# Xenopus laevis ncl (Nucleolin)

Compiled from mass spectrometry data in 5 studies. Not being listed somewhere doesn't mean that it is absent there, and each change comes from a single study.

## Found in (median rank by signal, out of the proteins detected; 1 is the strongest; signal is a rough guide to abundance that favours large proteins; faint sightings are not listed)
- animal cap blastomeres | rank 290 of 740 (1 study)
- oocytes | rank 920 of 5100 (1 study)

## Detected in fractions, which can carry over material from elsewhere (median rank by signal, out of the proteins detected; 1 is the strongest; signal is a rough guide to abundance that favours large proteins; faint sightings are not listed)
- egg extract, sucrose gradient fraction | rank 55 of 2000 (1 study)
- egg extract, chromatin | rank 210 of 1100 (2 studies, 120 to 300)

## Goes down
- chromatin-bound proteins from sperm chromatin incubated in Xenopus laevis egg extract; UV-C (2000 J/m2) treated vs untreated sperm chromatin, both in mock-depleted extract: 1.6x (n=4)